Mus musculus Fgg, Fibrinogen gamma chain (entries 1 to 162 of 324)

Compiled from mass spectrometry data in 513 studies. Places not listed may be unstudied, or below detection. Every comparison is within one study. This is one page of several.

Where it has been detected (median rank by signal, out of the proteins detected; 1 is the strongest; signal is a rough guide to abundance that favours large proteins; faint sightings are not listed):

- cecal submucosal edema | no. 4 of 2100 (1 study)
- synovial fluid | no. 9 of 2000 (1 study)
- blood plasma (Mus musculus with Candida albicans) | no. 5 of 450 (1 study)
- blood plasma | no. 14 of 440 (19 studies, middle half 10 to 22)
- abscess interface (Mus musculus with Staphylococcus aureus) | no. 50 of 2200 (1 study)
- kidney abscess (Mus musculus with Staphylococcus aureus) | no. 59 of 2100 (1 study)
- middle cerebral artery | no. 44 of 1100 (1 study)
- ascites | no. 52 of 1500 (2 studies, 40 to 63)
- amniotic fluid | no. 40 of 530 (1 study)
- subcutaneous white adipose tissue | no. 140 of 6100 (3 studies, 130 to 250)
- back skin | no. 130 of 3600 (1 study)
- epididymal white adipose tissue | no. 150 of 4800 (5 studies, 100 to 390)
- peritoneal fluid | no. 29 of 160 (1 study)
- afferent mesenteric lymph | no. 43 of 330 (1 study)
- colon (Mus musculus with Citrobacter rodentium) | no. 170 of 4700 (1 study)
- bone marrow stromal cells | no. 72 of 800 (1 study)
- gonadal white adipose tissue | no. 83 of 1000 (1 study)
- cerebral microvessels | no. 130 of 2300 (1 study)
- blood basophils | no. 170 of 3700 (1 study)
- bronchoalveolar lavage fluid | no. 73 of 690 (4 studies, 32 to 120)
- small mesenteric artery | no. 100 of 1100 (1 study)
- thoracic aorta | no. 220 of 4400 (2 studies, 180 to 250)
- kidney (Mus musculus with Mouse kidney parvovirus) | no. 150 of 2100 (1 study)
- aorta | no. 180 of 2800 (6 studies, 52 to 580)
- aortic arch | no. 140 of 1700 (3 studies, 72 to 360)
- gonadal adipose tissue | no. 280 of 6400 (1 study)
- spleen | no. 280 of 6100 (13 studies, middle half 230 to 640)
- kidney cortex | no. 170 of 1800 (1 study)
- tail tendon | no. 190 of 2300 (1 study)
- lung tumor | no. 280 of 5000 (2 studies, 110 to 460)
- diaphragm | no. 320 of 6100 (1 study)
- adipose tissue | no. 330 of 6500 (1 study)
- efferent mesenteric lymph | no. 77 of 350 (1 study)
- subcutaneous adipose tissue | no. 340 of 6200 (2 studies, 310 to 360)
- lung | no. 300 of 5000 (22 studies, middle half 200 to 570)
- sciatic nerve | no. 320 of 5500 (6 studies, 120 to 460)
- forepaw | no. 260 of 3500 (1 study)
- visceral adipose tissue | no. 370 of 6300 (2 studies, 350 to 390)
- superior mesenteric artery | no. 240 of 2400 (1 study)
- skin | no. 250 of 2600 (4 studies, 120 to 1100)
- neuroblastoma tumor | no. 450 of 8200 (2 studies, 220 to 680)
- saliva | no. 270 of 2700 (1 study)
- blood serum | no. 120 of 520 (5 studies, 15 to 460)
- cerebrospinal fluid | no. 170 of 1100 (7 studies, 47 to 220)
- heart infarct border zone | no. 300 of 2900 (1 study)
- paw skin | no. 460 of 6900 (2 studies, 390 to 540)
- right atrium | no. 420 of 5500 (2 studies, 140 to 700)
- lineage-negative bone marrow cells | no. 370 of 4000 (1 study)
- peripheral nerve | no. 320 of 2900 (1 study)
- heart left ventricle | no. 320 of 2900 (7 studies, 100 to 600)
- heart | no. 350 of 3400 (38 studies, middle half 280 to 450)
- right ventricle | no. 420 of 4800 (4 studies, 230 to 1300)
- left ventricle | no. 430 of 4700 (6 studies, 290 to 950)
- periodontal ligament | no. 140 of 500 (1 study)
- ovary | no. 570 of 6900 (2 studies, 280 to 860)
- thymus | no. 630 of 7900 (2 studies, 540 to 710)
- left atrium | no. 520 of 5300 (2 studies, 180 to 860)
- brown adipose tissue | no. 460 of 3800 (12 studies, middle half 340 to 640)
- hepatocellular carcinoma tumor | no. 250 of 1100 (1 study)
- back skin dermis | no. 340 of 1900 (1 study)
- liver | no. 520 of 4400 (98 studies, middle half 420 to 670)
- tendon | no. 380 of 2300 (3 studies, 35 to 630)
- tear fluid | no. 300 of 1300 (2 studies, 46 to 550)
- urine | no. 300 of 1300 (2 studies)
- kidney | no. 610 of 5100 (25 studies, middle half 450 to 820)
- soleus muscle | no. 560 of 4200 (7 studies, 400 to 930)
- rectus femoris muscle | no. 460 of 2700 (1 study)
- hepatocytes | no. 670 of 5300 (4 studies, 240 to 890)
- cecal contents (microbial community with Mus musculus) | no. 410 of 1800 (1 study)
- humerus | no. 150 of 240 (1 study)
- cecum | no. 640 of 4200 (1 study)
- flexor digitorum brevis muscle | no. 410 of 1700 (1 study)
- dorsal root ganglion | no. 900 of 7900 (3 studies, 840 to 1300)
- circle of Willis | no. 650 of 4000 (1 study)
- bone marrow | no. 710 of 4400 (4 studies, 250 to 1100)
- submandibular gland | no. 660 of 3900 (1 study)
- extensor digitorum longus muscle | no. 630 of 3400 (2 studies, 520 to 740)
- myeloid-derived suppressor cells | no. 200 of 340 (1 study)
- splenic marginal zone B cells | no. 780 of 4900 (1 study)
- splenic red pulp macrophages | no. 890 of 6400 (1 study)
- primary hepatocytes | no. 780 of 4900 (2 studies, 250 to 1300)
- alveolar macrophages | no. 720 of 4000 (1 study)
- olfactory bulb | no. 790 of 4800 (2 studies, 750 to 840)
- sublingual gland | no. 730 of 3900 (1 study)
- pancreas | no. 980 of 7000 (3 studies, 790 to 990)
- calvaria | no. 790 of 4600 (1 study)
- liver-recruited macrophages | no. 810 of 4600 (1 study)
- hippocampal graft (Homo sapiens with Mus musculus) | no. 1100 of 7600 (1 study)
- muscle | no. 610 of 2200 (2 studies, 450 to 760)
- skeletal muscle | no. 760 of 3200 (16 studies, middle half 590 to 1100)
- kidney glomerulus | no. 1300 of 8800 (1 study)
- testis | no. 970 of 5200 (9 studies, middle half 580 to 1200)
- bone marrow inflammatory monocytes | no. 1100 of 6700 (1 study)
- femur | no. 880 of 3700 (2 studies, 370 to 1400)
- ear dermis | no. 660 of 2000 (1 study)
- cornea | no. 510 of 1000 (2 studies, 430 to 590)
- embryo head | no. 1400 of 7400 (1 study)
- tibialis anterior muscle | no. 710 of 1900 (4 studies, 420 to 990)
- jejunum | no. 1200 of 5400 (3 studies, 690 to 2300)
- gastrocnemius muscle | no. 950 of 3100 (6 studies, 330 to 1300)
- mammary xenograft tumor (Homo sapiens with Mus musculus) | no. 1600 of 8100 (1 study)
- small intestine | no. 1400 of 6000 (2 studies, 1300 to 1500)
- ileum | no. 1100 of 3800 (2 studies, 420 to 1800)
- prostate | no. 1000 of 3100 (2 studies, 750 to 1200)
- colon | no. 1100 of 3700 (10 studies, middle half 490 to 1400)
- stomach | no. 1700 of 7700 (3 studies, 730 to 2000)
- triceps brachii muscle | no. 880 of 2000 (1 study)
- embryo | no. 1500 of 5700 (1 study)
- forearm bone | no. 1600 of 6400 (1 study)
- gonadal white adipocytes | no. 1800 of 7600 (1 study)
- cochlea | no. 750 of 1300 (1 study)
- blood myeloid cells | no. 1600 of 6000 (1 study)
- ileum (Mus musculus with Schistosoma mansoni) | no. 690 of 1100 (1 study)
- cardiac outflow tract | no. 1700 of 6200 (1 study)
- large intestine | no. 1900 of 7300 (1 study)
- quadriceps muscle | no. 1200 of 3100 (3 studies, 580 to 1400)
- pelvis | no. 1800 of 6100 (1 study)
- aortic root | no. 1100 of 2400 (1 study)
- frontal cortex | no. 1700 of 5400 (2 studies, 1100 to 2300)
- cerebellum | no. 1400 of 3600 (7 studies, 490 to 2800)
- prefrontal cortex | no. 1800 of 5600 (4 studies, 1000 to 1800)
- spinal cord | no. 1400 of 3400 (4 studies, 510 to 1900)
- brainstem | no. 1400 of 3300 (1 study)
- glomerulus | no. 1600 of 4200 (5 studies, 85 to 3700)
- liver endothelial cells | no. 1600 of 4100 (1 study)
- cardiomyocytes | no. 1900 of 5800 (2 studies, 1100 to 2700)
- brain | no. 1900 of 5800 (26 studies, middle half 1300 to 2400)
- posterior presomitic mesoderm | no. 2200 of 7400 (1 study)
- proximal colon | no. 2100 of 5900 (1 study)
- cortico-hippocampal neurons | no. 1600 of 3800 (1 study)
- hypothalamus | no. 2100 of 6200 (6 studies, 1200 to 3600)
- naive CD4+ T cells | no. 1500 of 3100 (1 study)
- bloodstream-form parasites (Trypanosoma brucei brucei with Mus musculus) | no. 2000 of 5300 (1 study)
- kidney tubules | no. 2200 of 6100 (2 studies, 1800 to 2600)
- cerebral cortex | no. 2000 of 5000 (11 studies, middle half 1700 to 2200)
- colon epithelial cells | no. 2400 of 7300 (2 studies, 1100 to 3800)
- intestine | no. 2300 of 6000 (4 studies, 740 to 2800)
- muscle-tendon junction | no. 1800 of 3400 (1 study)
- Purkinje cells | no. 1700 of 2600 (1 study)
- sperm | no. 2000 of 3800 (2 studies, 1400 to 2500)
- brain endothelial cells | no. 2000 of 3700 (2 studies, 1600 to 2400)
- distal colon | no. 2600 of 6000 (1 study)
- thalamus | no. 3200 of 8800 (1 study)
- hippocampus | no. 2400 of 4800 (19 studies, middle half 1800 to 2700)
- neocortex | no. 2600 of 5100 (1 study)
- anterior presomitic mesoderm | no. 3100 of 7500 (1 study)
- lung neutrophils | no. 2200 of 3800 (1 study)
- striatum | no. 2900 of 6500 (3 studies, 1300 to 4200)
- somites | no. 3300 of 7500 (1 study)
- bone marrow neutrophils | no. 2400 of 4000 (3 studies, 1700 to 2600)
- fetal liver HSPCs | no. 2300 of 3800 (1 study)
- glomeruli | no. 3800 of 9700 (1 study)
- microglia | no. 3000 of 6000 (3 studies, 2700 to 4000)
- head | no. 3200 of 5800 (1 study)
- nucleus accumbens | no. 3000 of 5400 (1 study)
- intestinal epithelial cells | no. 3700 of 7300 (1 study)
- peritoneal macrophages | no. 3700 of 6800 (1 study)
- cortex | no. 3300 of 5400 (2 studies, 2100 to 4500)
- colon epithelium (Mus musculus with Citrobacter rodentium) | no. 3600 of 6300 (1 study)
- retina | no. 3800 of 6100 (5 studies, 2900 to 4300)
- astrocytes | no. 3700 of 5500 (1 study)
- CD8+ T cells | no. 4500 of 7700 (1 study)